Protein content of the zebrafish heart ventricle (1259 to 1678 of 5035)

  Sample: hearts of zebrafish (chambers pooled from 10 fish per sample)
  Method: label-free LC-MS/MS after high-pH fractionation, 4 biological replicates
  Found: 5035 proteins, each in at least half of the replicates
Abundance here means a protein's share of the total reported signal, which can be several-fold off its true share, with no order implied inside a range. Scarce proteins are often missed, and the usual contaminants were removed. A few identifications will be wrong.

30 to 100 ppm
alanyl-tRNA synthetase 2, mitochondrial (putative) (aars2); ATP-binding cassette, sub-family C (CFTR/MRP), member 9 (abcc9); ATP-binding cassette, sub-family D (ALD), member 2 (abcd2); ATP citrate lyase a (aclya); aconitase 1, soluble (aco1); acyl-Coenzyme A oxidase 1, palmitoyl (acox1); acid phosphatase 1, soluble (acp1); alcohol dehydrogenase 8b (adh8b); adenylosuccinate synthase, like (adssl); Uncharacterized protein (ago2); Anterior gradient protein 2 homolog (agr2); angiotensinogen (agt); aryl hydrocarbon receptor interacting protein (aip); Adenylate kinase 2, mitochondrial (ak2); adenylate kinase 3 (ak3); adenylate kinase 4 (ak4); A kinase (PRKA) anchor protein 1b (akap1b); alpha-kinase 3a (alpk3a); Aly/REF export factor (alyref); apolipoprotein A-IV (apoa4b.3); apolipoprotein B mRNA editing enzyme, catalytic polypeptide-like 2a (apobec2a); adaptor protein, phosphotyrosine interaction, PH domain and leucine zipper containing 1 (appl1); armadillo repeat containing 1 (armc1); ATPase, Ca++ transporting, cardiac muscle, slow twitch 2b (atp2a2b); ATP synthase mitochondrial F1 complex assembly factor 1 (atpaf1); Beta-2-microglobulin (b2m).
betaine-homocysteine methyltransferase (bhmt); baculoviral IAP repeat-containing 6 (birc6); biphenyl hydrolase-like (serine hydrolase) (BPHL); complement component c3c (c3a.3); RNA 2,3-cyclic phosphate and 5-OH ligase (C4H22orf28); caldesmon 1 like (cald1a); calumenin a (calua); calpain, small subunit 1 a (capns1a); Uncharacterized protein (CDC37); cadherin 13, H-cadherin (heart) (cdh13); carboxylesterase 3 (ces3); chloride intracellular channel 1 (clic1); calponin 3, acidic a (cnn3a); Cytochrome c oxidase assembly factor 7 (coa7); COP9 signalosome complex subunit 2 (cops2); coronin, actin binding protein, 1A (coro1a); coactosin-like 1 (Dictyostelium) (cotl1); cytochrome c oxidase assembly homolog 14 (S. cerevisiae) (cox14); COX17 cytochrome c oxidase assembly homolog (S. cerevisiae) (cox17); C-terminal binding protein 1 (ctbp1); cytochrome P450, family 46, subfamily A, polypeptide 2 (cyp46a1.4); dystroglycan 1 (dag1); doublecortin-like kinase 2 (dclk2a); decorin (dcn); dimethylarginine dimethylaminohydrolase 1 (DDAH1); DEAD (Asp-Glu-Ala-Asp) box polypeptide 1 (ddx1).
discs, large homolog 3 (Drosophila) (dlg3); dnase1l4.2; aspartyl aminopeptidase (dnpep); dynein, cytoplasmic 1, light intermediate chain 2 (dync1li2); elongation factor-1, delta, a (eef1da); elongation factor-1, delta, b (eef1db); eukaryotic translation initiation factor 1B (eif1b); eukaryotic translation initiation factor 3, subunit Ba (eif3ba); Eukaryotic translation initiation factor 3 subunit D (eif3d); Eukaryotic translation initiation factor 3 subunit G (eif3g); emerin (Emery-Dreifuss muscular dystrophy) (emd); enabled homolog (Drosophila) (enah); Uncharacterized protein (ENSDARG00000077766); actinin, alpha 4 (ENSDARG00000089776); epidermal growth factor receptor pathway substrate 15 (eps15); endoplasmic reticulum protein 44 (erp44); coagulation factor XIII, A1 polypeptide b (f13a1b); fumarylacetoacetate hydrolase domain containing 1 (fahd1); family with sequence similarity 210, member A (fam210aa); family with sequence similarity 213, member Aa (fam213aa); receptor accessory protein 5 (fb02g04); ferredoxin 1 (fdx1); flightless I homolog (Drosophila) (flii); farnesyltransferase, CAAX box, alpha (fnta); Uncharacterized protein (fubp3); fragile X mental retardation, autosomal homolog 1 (fxr1).
glucosidase, alpha (ganab); ATPase GET3 (get3); Elongation factor G, mitochondrial (gfm1); guanine nucleotide binding protein (G protein), alpha inhibiting activity polypeptide 2a (gnai2a); guanine nucleotide binding protein (G protein), alpha activating activity polypeptide O, a (gnao1a); guanine nucleotide binding protein (G protein), gamma 7 (gng7); glycerol-3-phosphate dehydrogenase 2 (mitochondrial) (gpd2); glyoxylate reductase/hydroxypyruvate reductase a (grhpra); G-rich RNA sequence binding factor 1 (grsf1); glycogen synthase kinase 3 alpha b (gsk3ab); G1 to S phase transition 1, like (gspt1l); glutathione S-transferase kappa 1 (gstk4); H2A histone family, member Y2 (h2afy2); Histone H2A.V (h2az2a); 2-hydroxyacyl-CoA lyase 1 (hacl1); host cell factor C1b (hcfc1b); HECT domain containing 3 (hectd3); histidine triad nucleotide binding protein 2 (hint2); huntingtin interacting protein 1 (hip1); high-mobility group box 1b (hmgb1b); high-mobility group box 3b (hmgb3b); Homeodomain-only protein (hopx); v-Ha-ras Harvey rat sarcoma viral oncogene homolog a (hrasa); IQ motif containing GTPase activating protein 1 (iqgap1); integrin, beta 1a (itgb1a); integrin, beta 4 (itgb4).
junctophilin 1a (jph1a); potassium channel tetramerisation domain containing 12.2 (kctd12.2); kelch-like 31 (Drosophila) (klhl31); kininogen 1 (kng1); lymphocyte cytosolic plastin 1 (LCP1); Protein leg1a (leg1a); LIM and senescent cell antigen-like domains 1 (lims1); leucyl/cystinyl aminopeptidase (lnpep); LOC557266; leucine rich repeat (in FLII) interacting protein 2 (lrrfip2); lysophospholipase II (lypla2); LYR motif containing 7 (lyrm7); mitogen-activated protein kinase 3 (mapk3); mitogen-activated protein kinase-activated protein kinase 2a (mapkapk2a); methionine-tRNA synthetase (mars); mitofusin 1b (mfn1b); mitochondrial pyruvate carrier 1 (mpc1); NADH-ubiquinone oxidoreductase chain 5 (mt-nd5); myosin heavy chain 4 (myhc4); N-acetylneuraminic acid synthase (nansa); nucleosome assembly protein 1, like 1 (nap1l1); N-ethylmaleimide sensitive fusion protein attachment protein alpha (napab); NAD(P)H-hydrate epimerase (naxe); NADH dehydrogenase (ubiquinone) 1 alpha subcomplex, 11 (ndufa11); NADH dehydrogenase (ubiquinone) 1 alpha subcomplex, 3, 9kDa (ndufa3); NADH dehydrogenase (ubiquinone) 1 alpha subcomplex, assembly factor 4 (ndufaf4).
NADH dehydrogenase (ubiquinone) 1 beta subcomplex, 11 (ndufb11); neural precursor cell expressed, developmentally down-regulated 8 (nedd8); NFU1 iron-sulfur cluster scaffold homolog (S. cerevisiae) (nfu1); NLR family member X1 (nlrx1); 5-nucleotidase, cytosolic IB b (nt5c1bb); obscurin-like 1a (obsl1a); oxidative-stress responsive 1a (oxsr1a); presequence translocase-associated motor 16 homolog (S. cerevisiae) (pam16); poly (ADP-ribose) polymerase family, member 3 (parp3); programmed cell death 5 (pdcd5); pyruvate dehydrogenase kinase, isozyme 1 (pdk1); pyridoxal (pyridoxine, vitamin B6) kinase b (pdxkb); phosphofructokinase, muscle a (pfkma); phosphoglucomutase 5 (pgm5); phosphatidylinositol-4-phosphate 5-kinase, type II (pip4k2ca); pyrophosphatase (inorganic) 2 (ppa2); peptidylprolyl isomerase D (PPID); protein phosphatase 3, catalytic subunit, gamma isozyme, b (ppp3ccb); protein phosphatase 5, catalytic subunit (ppp5c); protein kinase, interferon-inducible double stranded RNA dependent activator (prkra); proteasome (prosome, macropain) subunit, beta type, 2 (psmb2); proteasome (prosome, macropain) subunit, beta type, 3 (psmb3); proteasome (prosome, macropain) subunit, beta type, 4 (psmb4); proteasome (prosome, macropain) subunit, beta type, 6 (psmb6); RAB1A, member RAS oncogene family (rab1ab); RAD23 homolog Aa (S. cerevisiae) (rad23aa).
retinoblastoma binding protein 9 (rbbp9); retinol binding protein 4, plasma (rbp4); Ras homolog enriched in brain like 1 (rhebl1); Reactive oxygen species modulator 1 (romo1); ribosomal protein S23 (rps23); ribosome binding protein 1 homolog a (dog) (rrbp1a); reticulon 4a (rtn4a); SAP domain containing ribonucleoprotein (sarnp); seryl-tRNA synthetase 2, mitochondrial (sars2); Protein scribble homolog (scrib); succinate dehydrogenase complex, subunit C, integral membrane protein (sdhc); Sec31 homolog B (S. cerevisiae) (sec31b); serpin peptidase inhibitor, clade B (ovalbumin), member 1, like 1 (serpinb1l1); sarcoglycan, epsilon (sgce); SGT1, suppressor of G2 allele of SKP1 (S. cerevisiae) (sgut1); si:ch211-127i16.2; si:ch211-145b13.6; si:ch211-186e20.7; si:dkey-222f8.3 (si:dkey-222f8.3); si:dkeyp-52c3.2 (si:dkeyp-52c3.2); sirtuin (silent mating type information regulation 2 homolog) 5 (S. cerevisiae) (sirt5); solute carrier family 16 (monocarboxylic acid transporters), member 1 (slc16a1b); Mitochondrial adenyl nucleotide antiporter SLC25A24 (slc25a24); solute carrier family 6 (neurotransmitter transporter, serotonin), member 4A (slc6a4a); sarcolemma associated protein b (slmapb); structural maintenance of chromosomes 1A, like (smc1al).
structural maintenance of chromosomes 3 (smc3); small nuclear ribonucleoprotein D1 polypeptide (snrpd1); syntrophin, beta 2 (dystrophin-associated protein A1, 59kDa, basic component 2) (sntb2); sorbin and SH3 domain containing 2b (sorbs2b); spastic paraplegia 7 (spg7); serine/arginine-rich splicing factor 3b (srsf3b); serine/arginine-rich splicing factor 6b (srsf6b); Single-stranded DNA-binding protein, mitochondrial (ssbp1); signal transduction and activation of transcription 3 (stat3); staufen, RNA binding protein, homolog 2 (Drosophila) (stau2); striatin, calmodulin binding protein 3 (strn3); Small ubiquitin-related modifier 3-like (sumo3l); synaptojanin 2 binding protein (synj2bp); threonyl-tRNA synthetase (tars); tubulin cofactor a (tbca); t-complex 11 (mouse)-like 1 (tcp11l1); Mitochondrial import inner membrane translocase subunit Tim10 (timm10); Transmembrane protein 11, mitochondrial (tmem11); Triosephosphate isomerase A (tpi1a); thiopurine S-methyltransferase (tpmt.1); tripartite motif-containing 55a (trim55a); tripartite motif containing 63 (trim63a); thioredoxin domain containing 5 (txndc5); thioredoxin reductase 2 (TXNRD2); ubiquitin protein ligase E3 component n-recognin 4 (ubr4); ubiquitin carboxyl-terminal esterase L1 (ubiquitin thiolesterase) (uchl1).
UDP glucuronosyltransferase 2 family, polypeptide A5 (ugt2a5); ubiquitin specific protease 14 (tRNA-guanine transglycosylase) (usp14); vesicle-associated membrane protein 2 (vamp2); valyl-tRNA synthetase (vars); vasodilator-stimulated phosphoprotein (vaspb); vacuolar protein sorting 13 homolog A (S. cerevisiae) (vps13a); Vacuolar protein sorting-associated protein 29 (vps29); vitellogenin 3, phosvitinless (vtg3); wu:fk65c09; wu:fu71h07; X-prolyl aminopeptidase (aminopeptidase P) 1, soluble (xpnpep1); 14-3-3 protein gamma-1 (ywhag1); zgc:101569; zgc:110319; zgc:110339; damage specific DNA binding protein 1 (zgc:63840).

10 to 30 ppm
Mitochondrial potassium channel ATP-binding subunit (abcb8); ATP-binding cassette, sub-family E (OABP), member 1 (abce1); acyl-Coenzyme A binding domain containing 7 (acbd7); agmatine ureohydrolase (agmatinase) (agmat); AGO3; agrin (agrn); aminoacyl tRNA synthetase complex-interacting multifunctional protein 1 (aimp1); v-akt murine thymoma viral oncogene homolog 2 (akt2); aldehyde dehydrogenase 18 family, member A1 (aldh18a1); 4-trimethylaminobutyraldehyde dehydrogenase B (aldh9a1b); adaptor-related protein complex 1, gamma 1 subunit (ap1g1); apoc4.
Rho GTPase activating protein 35a (arhgap35a); Rho GDP dissociation inhibitor (GDI) gamma (arhgdig); ADP-ribosylation factor-like 6 interacting protein 5b (arl6ip5b); Arpin (arpin); atlastin GTPase 2 (atl2); ATPase, H+ transporting, lysosomal, V1 subunit B, member a (atp6v1ba); BCL2-associated athanogene 6 (bag6); Dehydrogenase/reductase SDR family member 6 (bdh2); biliverdin reductase A (blvra); bisphosphate nucleotidase 1 (bpnt1); complement component 6 (c6); Uncharacterized protein (camk1b).
cysteine conjugate-beta lyase (ccbl1); CD151 molecule (cd151); complement factor H like 4 (cfhl4); CFI; cofilin 1 (non-muscle), like (cfl1l); Charged multivesicular body protein 4c (chmp4c); calmegin (clgn); collagen, type I, alpha 2 (col1a2); catechol-O-methyltransferase domain containing 1 (comtd1); cytochrome c oxidase subunit VIa polypeptide 1 (cox6a1); Exportin-2 (cse1l); chondroitin sulfate proteoglycan 4 (cspg4).
catenin (cadherin-associated protein), alpha-like 1 (ctnnal1); xin actin-binding repeat containing 2c (CU638714.1); D-2-hydroxyglutarate dehydrogenase (d2hgdh); dynactin 3 (p22) (dctn3); damage specific DNA binding protein 1 (ddb1); DEAD (Asp-Glu-Ala-Asp) box polypeptide 5 (ddx5); dihydroorotate dehydrogenase (dhodh); Desmoplakin-B (dspb); Dual specificity protein phosphatase 22-B (dusp22b); Endothelial differentiation-related factor 1 homolog (edf1); eukaryotic translation elongation factor 2a, tandem duplicate 2 (eef2a.2); EF-hand domain family, member D2 (efhd2).
elongation factor Tu GTP binding domain containing 2 (eftud2); Eukaryotic translation initiation factor 3 subunit E-A (eif3ea); eukaryotic translation initiation factor 3, subunit F (eif3f); Eukaryotic translation initiation factor 3 subunit I (eif3i); eukaryotic translation initiation factor 3, subunit K (eif3k); eukaryotic translation initiation factor 4A, isoform 2 (eif4a2); dynamin 2 (ENSDARG00000020270); si:dkey-237g15.2 (ENSDARG00000075315); mitochondrial amidoxime reducing component 2 (ENSDARP00000094269); ENSDARP00000128768; ectonucleoside triphosphate diphosphohydrolase 1 (entpd1); erythrocyte membrane protein band 4.1b (elliptocytosis 1, RH-linked) (epb41b).
epoxide hydrolase 1, microsomal (xenobiotic) (ephx1); endoplasmic reticulum aminopeptidase 2 (erap2); Erlin-1 (erlin1); ezrin b (ezrb); fumarylacetoacetate hydrolase domain containing 2A (fahd2a); family with sequence similarity 136, member A (fam136a); microtubule-associated protein, RP/EB family, member 3b (fj35g02); FK506 binding protein 3 (fkbp3); fat mass and obesity associated (fto); G3BP2; glia maturation factor, beta (gmfb); guanine monphosphate synthetase (gmps).
golgin A4 (golga4); G protein pathway suppressor 1 (gps1); glutathione peroxidase 4a (gpx4a); H1 histone family, member X (h1fx); Hydroxyacylglutathione hydrolase, mitochondrial (hagh); heterogeneous nuclear ribonucleoprotein H1, like (hnrnph1l); heat shock protein 12A (hspa12a); ictacalcin 2 (icn2); 2-hydroxyacyl-CoA lyase 2 (ilvbl); integrin, alpha 3b (itga3b); KN motif and ankyrin repeat domains 4 (kank4); karyopherin (importin) beta 3 (kpnb3).
lactamase, beta (lactb); lysosomal-associated membrane protein 1 (lamp1); lamin B receptor (lbr); LIM domains containing 1 (limd1a); LSM5 homolog, U6 small nuclear RNA associated (S. cerevisiae) (lsm5); LSM8 homolog, U6 small nuclear RNA associated (lsm8); leukotriene A4 hydrolase (lta4h); lysozyme g-like 1 (lygl1); mitogen-activated protein kinase kinase 4a (map2k4a); mitogen-activated protein kinase 1 (mapk1); MAP/microtubule affinity-regulating kinase 2a (mark2a); methionine adenosyltransferase II, alpha a (mat2aa).
mitochondrial antiviral signaling protein (mavs); membrane protein, palmitoylated 1 (mpp1); Methylthioribose-1-phosphate isomerase (mri1); mitochondrial ribosomal protein L11 (mrpl11); mitochondrial ribosomal protein L43 (mrpl43); mutS homolog 6 (E. coli) (msh6); musashi homolog 2b (Drosophila) (msi2b); metastasis associated 1 family, member 2 (mta2); myelin expression factor 2 (myef2); N(alpha)-acetyltransferase 15, NatA auxiliary subunit a (naa15a); nedd8 activating enzyme E1 subunit 1 (nae1); nuclear transcription factor Y, gamma (nfyc).
NHL repeat containing 2 (nhlrc2); nuclear distribution gene C homolog (nudc); nudix (nucleoside diphosphate linked moiety X)-type motif 5 (nudt5); ornithine aminotransferase (oat); O-linked N-acetylglucosamine (GlcNAc) transferase, tandem duplicate 1 (ogt.1); p21 (CDKN1A)-activated kinase 2a (pak2a); pre-B-cell leukemia homeobox interacting protein 1a (pbxip1a); PDZ and LIM domain 4 (pdlim4); peptidase D (pepd); Prefoldin subunit 1 (pfdn1); prefoldin 5 (pfdn5); prefoldin subunit 6 (pfdn6).
phosphoglycerate mutase 1b (pgam1b); Serine/threonine-protein phosphatase PGAM5, mitochondrial (pgam5); phosphorylase kinase, gamma 1a (muscle) (phkg1a); phosphotidylinositol transfer protein, beta (pitpnb); phosphopantothenoylcysteine synthetase (ppcs); protein phosphatase, Mg2+/Mn2+ dependent, 1Aa (ppm1aa); protein phosphatase 2, regulatory subunit B, epsilon isoform a (ppp2r5ea); protein phosphatase 2, regulatory subunit B, epsilon isoform b (ppp2r5eb); prolyl endopeptidase (prep); protein kinase, AMP-activated, gamma 2 non-catalytic subunit a (prkag2a); protein arginine methyltransferase 1 (prmt1); protein Z, vitamin K-dependent plasma glycoprotein a (proza).
prothymosin, alpha b (ptmab); parvalbumin 3 (pvalb3); Protein quaking-B (qki2); RAB5A, member RAS oncogene family, a (rab5aa); retinoic acid induced 14 (rai14); retinoblastoma binding protein 4 (rbbp4); RNA-binding protein 8A (rbm8a); ras homolog gene family, member Ae (rhoca); ribosomal protein L36 (rpl36); ribosomal protein S24 (rps24); ribosomal protein S27, isoform 2 (RPS27L); Protein rapunzel (rpz).
RuvB-like 1 (E. coli) (ruvbl1); SAR1 homolog B (S. cerevisiae) (sara2); SCO1 cytochrome c oxidase assembly protein (sco1); Secernin-3 (scrn3); Sec23 homolog A (S. cerevisiae) (sec23a); serine (or cysteine) proteinase inhibitor, clade D (heparin cofactor), member 1 (serpind1); serpin peptidase inhibitor, clade H (heat shock protein 47), member 1a (serpinh1a); SET translocation (myeloid leukemia-associated) A (seta); SH3-domain GRB2-like endophilin B1a (sh3glb1a); serine hydroxymethyltransferase 2 (mitochondrial) (shmt2); si:ch211-14a17.10; chromosome 1 open reading frame 123 (si:ch211-284b7.3).
si:ch211-288g17.4; si:ch211-74m13.3; si:dkey-178e17.3 (si:dkey-178e17.3); si:rp71-15k1.1; small nuclear ribonucleoprotein 200 (U5) (snrnp200); small nuclear ribonucleoprotein D2 polypeptide (snrpd2); NHP2 non-histone chromosome protein 2-like 1b (S. cerevisiae) (snu13b); Spastin (spast); serine/arginine-rich splicing factor 5a (srsf5a); signal transduction and activation of transcription 1a (stat1a); syntaxin 12 (stx12); SUB1 homolog a (S. cerevisiae) (sub1a).
SUB1 homolog b (S. cerevisiae) (sub1b); transport and golgi organization 2 homolog (Drosophila) (tango2); trans-2,3-enoyl-CoA reductase b (tecrb); transketolase (tkta); transmembrane emp24 protein transport domain containing 9 (tmed9); thymopoietin a (tmpoa); translocase of outer mitochondrial membrane 22 homolog (yeast) (tomm22); translocase of outer mitochondrial membrane 34 (tomm34); tropomyosin 1 (alpha) (TPM1); translocated promoter region b (to activated MET oncogene) (tprb); tubulin, beta 1 class VI (tubb1); thioredoxin (txn).
U2 small nuclear RNA auxiliary factor 2b (u2af2b); ubiquilin 4 (ubqln4); UBX domain protein 1 (ubxn1); ubiquitin carboxyl-terminal hydrolase L5 (uchl5); aspartate beta-hydroxylase (unm_hu7910); Regulator of nonsense transcripts 1 (upf1); si:dkey-88p24.9 (uqcc3); Uroporphyrinogen decarboxylase (urod); ubiquitin specific peptidase 28 (usp28); ubiquitin specific peptidase 9 (usp9); VAMP (vesicle-associated membrane protein)-associated protein A (vapa); Vacuolar protein sorting-associated protein 26A (vps26a).
coagulation factor VII (serum prothrombin conversion accelerator) (zgc:163025); splicing factor 3b, subunit 3 (zgc:55440); zgc:77262; zgc:85975.